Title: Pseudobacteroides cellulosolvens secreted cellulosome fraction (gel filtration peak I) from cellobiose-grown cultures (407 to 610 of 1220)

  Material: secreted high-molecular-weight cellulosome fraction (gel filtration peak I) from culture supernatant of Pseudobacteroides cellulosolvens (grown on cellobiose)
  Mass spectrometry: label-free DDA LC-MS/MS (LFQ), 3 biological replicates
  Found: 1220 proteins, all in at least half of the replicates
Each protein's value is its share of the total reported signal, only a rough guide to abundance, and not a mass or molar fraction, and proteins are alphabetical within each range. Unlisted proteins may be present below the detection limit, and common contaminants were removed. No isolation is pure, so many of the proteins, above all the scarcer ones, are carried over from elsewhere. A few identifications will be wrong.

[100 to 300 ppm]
  Acetate kinase (ackA)
  Acetylglutamate kinase (argB)
  Arginine biosynthesis bifunctional protein ArgJ (argJ)
  Arginine--tRNA ligase (argS)
  3-dehydroquinate synthase (aroB)
  Aspartate--ammonia ligase (asnA)
  ATP synthase subunit alpha (atpA)
  ATP synthase epsilon chain (atpC)
  ATP synthase subunit beta (atpD)
  Double zinc ribbon (Bccel_0058)
  Pyruvate/ketoisovalerate oxidoreductase (Bccel_0128)
  Glutamine synthetase type III domain-containing protein (Bccel_0129)
  GTP-binding protein TypA (Bccel_0132)
  Aminodeoxychorismate lyase (Bccel_0133)
  RNA polymerase, sigma-24 subunit, RpoE, ECF subfamily (Bccel_0159)
  Uncharacterized protein (Bccel_0237)
  Phosphate acetyltransferase (Bccel_0373)
  Carbohydrate binding family 6 (Bccel_0394)
  Nicotinate phosphoribosyltransferase (Bccel_0400)
  Spore coat protein CotH (Bccel_0464)
  Endo-1,3(4)-beta-glucanase (Bccel_0468)
  Glucanase (Bccel_0522)
  Dockerin domain-containing protein (Bccel_0527)
  Phosphoglucomutase/phosphomannomutase (Bccel_0548)
  GTP1/OBG protein (Bccel_0674)
  S-layer domain-containing protein (Bccel_0720)
  Gingipain domain-containing protein (Bccel_0787)
  Dockerin domain-containing protein (Bccel_0816)
  Dockerin domain-containing protein (Bccel_0847)
  Indolepyruvate oxidoreductase subunit IorA (Bccel_0856)
  Copper amine oxidase-like domain-containing protein (Bccel_0916)
  YlbF family regulator (Bccel_1023)
  Cellulosome anchoring protein cohesin region (Bccel_1025)
  Proteinase inhibitor I42, chagasin (Bccel_1065)
  Radical SAM domain protein (Bccel_1295)
  3-oxoacyl-(Acyl-carrier-protein) reductase (Bccel_1299)
  Adenylosuccinate lyase (Bccel_1321)
  Aminotransferase (Bccel_1322)
  Indolepyruvate ferredoxin oxidoreductase (Bccel_1335)
  Indolepyruvate ferredoxin oxidoreductase (Bccel_1336)
  S-layer domain-containing protein (Bccel_1367)
  von Willebrand factor type A (Bccel_1402)
  Acetolactate synthase (Bccel_1502)
  Copper amine oxidase-like domain-containing protein (Bccel_1670)
  Dockerin domain-containing protein (Bccel_1672)
  Ricin B lectin (Bccel_1770)
  Peptidase S8 and S53 subtilisin kexin sedolisin (Bccel_1793)
  DAGKc domain-containing protein (Bccel_1900)
  Leucine rich repeat 4 (Bccel_1929)
  Branched-chain-amino-acid aminotransferase (Bccel_1983)
  Extracellular solute-binding protein family 1 (Bccel_2008)
  Pyridoxal 5-phosphate synthase, glutaminase subunit Pdx2 (Bccel_2017)
  Dockerin domain-containing protein (Bccel_2186)
  Alpha-glucan phosphorylase (Bccel_2269)
  NADP-dependent oxidoreductase domain containing protein (Bccel_2275)
  Phosphoribulokinase/uridine kinase (Bccel_2291)
  NAD+ synthetase (Bccel_2295)
  Putative phosphate transport regulator (Bccel_2327)
  Citrate synthase (Bccel_2338)
  Methylenetetrahydrofolate reductase (Bccel_2345)
  UDP-glucose 4-epimerase (Bccel_2387)
  Penicillin-binding protein, 1A family (Bccel_2396)
  Amidohydrolase-related domain-containing protein (Bccel_2408)
  Transcriptional regulator, AbrB family (Bccel_2423)
  Dockerin domain-containing protein (Bccel_2471)
  Dockerin domain-containing protein (Bccel_2479)
  Copper amine oxidase-like domain-containing protein (Bccel_2496)
  Putative PASTA sensor protein (Bccel_2570)
  DUF2680 domain-containing protein (Bccel_2578)
  Histone family protein DNA-binding protein (Bccel_2587)
  Ornithine carbamoyltransferase (Bccel_2629)
  EF-hand domain-containing protein (Bccel_2645)
  Transketolase (Bccel_2655)
  Glycoside hydrolase family 9 (Bccel_2734)
  Copper amine oxidase-like domain-containing protein (Bccel_2757)
  Copper amine oxidase-like domain-containing protein (Bccel_2898)
  Dockerin domain-containing protein (Bccel_3109)
  RHS repeat-associated core domain containing protein-containing protein (Bccel_3216)
  Xylan alpha-1,2-glucuronidase (Bccel_3299)
  Adenylylsulfate reductase, thioredoxin dependent (Bccel_3318)
  Sulfate ABC transporter, periplasmic sulfate-binding protein (Bccel_3322)
  Alpha-2-macroglobulin domain protein 2 (Bccel_3386)
  Dockerin domain-containing protein (Bccel_3435)
  Dockerin domain-containing protein (Bccel_3459)
  Type II secretion system protein E (Bccel_3483)
  Adenosine kinase (Bccel_3503)
  Homoserine dehydrogenase (Bccel_3515)
  Threonine synthase (Bccel_3517)
  Dockerin domain-containing protein (Bccel_3562)
  Cellulose 1,4-beta-cellobiosidase (Bccel_3618)
  Aminotransferase (Bccel_3692)
  Pectate lyase (Bccel_3806)
  Beta propeller domain-containing protein (Bccel_3832)
  Histone family protein DNA-binding protein (Bccel_3838)
  Flagellar hook-associated protein 3 (Bccel_3900)
  Right handed beta helix domain-containing protein (Bccel_3921)
  Transcriptional repressor, LexA family (Bccel_3997)
  DUF4367 domain-containing protein (Bccel_4022)
  Uncharacterized protein (Bccel_4164)
  4Fe4S-binding SPASM domain containing protein (Bccel_4213)
  Uncharacterized protein (Bccel_4506)
  Diguanylate cyclase (Bccel_4665)
  Uncharacterized protein (Bccel_4696)
  dTDP-glucose 4,6-dehydratase (Bccel_4926)
  Lipoprotein (Bccel_4938)
  Proteinase inhibitor I42, chagasin (Bccel_4963)
  Dockerin domain-containing protein (Bccel_4972)
  Phage shock protein A, PspA (Bccel_4986)
  Copper amine oxidase-like domain-containing protein (Bccel_5007)
  Anti-sigma factor RsgI, N-terminal (Bccel_5134)
  Copper amine oxidase-like domain-containing protein (Bccel_5180)
  Uncharacterized protein (Bccel_5233)
  S-layer domain-containing protein (Bccel_5381)
  Carbohydrate binding family 6 (Bccel_5401)
  Spore coat protein CotH (Bccel_5625)
  Anti-sigma factor antagonist (Bccel_5659)
  Uncharacterized protein (Bccel_5738)
  Gp5/Type VI secretion system Vgr protein OB-fold domain-containing protein (Bccel_5748)
  Peptidase M10A and M12B matrixin and adamalysin (Bccel_5881)
  Carbamoyl-phosphate synthase small chain (carA)
  ATP-dependent Clp protease ATP-binding subunit ClpX (clpX)
  Signal recognition particle protein (ffh)
  Signal recognition particle receptor FtsY (ftsY)
  Bifunctional protein GlmU (glmU)
  Glycerol-3-phosphate dehydrogenase (gpsA)
  Histidine biosynthesis bifunctional protein HisIE (hisI)
  Histidine--tRNA ligase (hisS)
  ATP phosphoribosyltransferase regulatory subunit (hisZ)
  Translation initiation factor IF-2 (infB)
  Homoserine O-succinyltransferase (metA)
  Methionine--tRNA ligase (metG)
  UDP-N-acetylglucosamine 1-carboxyvinyltransferase (murA)
  Transcription termination/antitermination protein NusA (nusA)
  3-methyl-2-oxobutanoate hydroxymethyltransferase (panB)
  Ribose-phosphate pyrophosphokinase (prs)
  Amidophosphoribosyltransferase (purF)
  Phosphoribosylformylglycinamidine cyclo-ligase (purM)
  Uridylate kinase (pyrH)
  Protein RecA (recA)
  6,7-dimethyl-8-ribityllumazine synthase (ribH)
  Ribonuclease J (rnj)
  50S ribosomal protein L6 (rplF)
  50S ribosomal protein L10 (rplJ)
  50S ribosomal protein L21 (rplU)
  50S ribosomal protein L24 (rplX)
  50S ribosomal protein L28 (rpmB)
  50S ribosomal protein L33 (rpmG)
  30S ribosomal protein S6 (rpsF)
  30S ribosomal protein S12 (rpsL)
  30S ribosomal protein S15 (rpsO)
  30S ribosomal protein S20 (rpsT)
  Protein translocase subunit SecD (secD)
  Thiazole synthase (thiG)
  DNA topoisomerase 3 (topB)
  Triosephosphate isomerase (tpiA)
  Tryptophan--tRNA ligase (trpS)
  Uracil phosphoribosyltransferase (upp)

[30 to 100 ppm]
  Adenosylhomocysteinase (ahcY)
  Copper amine oxidase-like domain-containing protein (Bccel_0153)
  Amino acid adenylation domain protein (Bccel_0218)
  Barwin-related endoglucanase (Bccel_0455)
  Glycoside hydrolase family 8 (Bccel_0465)
  Anthranilate synthase component I (Bccel_0536)
  Spore coat protein CotH (Bccel_0922)
  NADH dehydrogenase (Ubiquinone) 24 kDa subunit (Bccel_0982)
  4Fe4S-binding SPASM domain containing protein (Bccel_1198)
  Phenylacetate-coenzyme A ligase (Bccel_1333)
  Aconitate hydratase domain-containing protein (Bccel_1389)
  Periplasmic binding protein domain containing protein (Bccel_1394)
  Dockerin domain-containing protein (Bccel_1917)
  Copper amine oxidase-like domain-containing protein (Bccel_1941)
  Glucokinase (Bccel_2240)
  DivIVA domain-containing protein (Bccel_2264)
  Alcohol dehydrogenase (Bccel_2691)
  Copper amine oxidase-like domain-containing protein (Bccel_2768)
  ESAT-6-like protein (Bccel_2778)
  Uncharacterized protein (Bccel_2998)
  Uncharacterized protein (Bccel_3004)
  Cell wall assembly/cell proliferation coordinating protein, KNR4-like protein (Bccel_3586)
  peptidylprolyl isomerase (Bccel_3764)
  Nucleoid-associated protein Bccel_3812 (Bccel_3812)
  Carbohydrate-binding CenC domain protein (Bccel_3928)
  G5 domain protein (Bccel_4015)
  Glycosyltransferase, MGT family (Bccel_4592)
  Fn3 associated repeat containing protein (Bccel_4768)
  Endonuclease GajA/Old nuclease/RecF-like AAA domain-containing protein (Bccel_4798)
  Uncharacterized protein (Bccel_4859)
  Putative phosphate transport regulator (Bccel_4880)
  L-aspartate oxidase (Bccel_4997)
  Dockerin domain-containing protein (Bccel_5217)
  Dockerin domain-containing protein (Bccel_5268)
  Peptidase M4 thermolysin (Bccel_5387)
  Copper amine oxidase-like domain-containing protein (Bccel_5682)
  Copper amine oxidase-like domain-containing protein (Bccel_5883)
  D-alanine--D-alanine ligase (ddl)
  Bifunctional protein FolD (folD)
  Glycogen synthase (glgA)
  Histidinol-phosphate aminotransferase (hisC)
  HPr kinase/phosphorylase (hprK)
  DNA ligase (ligA)
  Lon protease (lon)
  Pyrroline-5-carboxylate reductase (proC)
  Polyamine aminopropyltransferase (speE)
  Thiamine-phosphate synthase (thiE)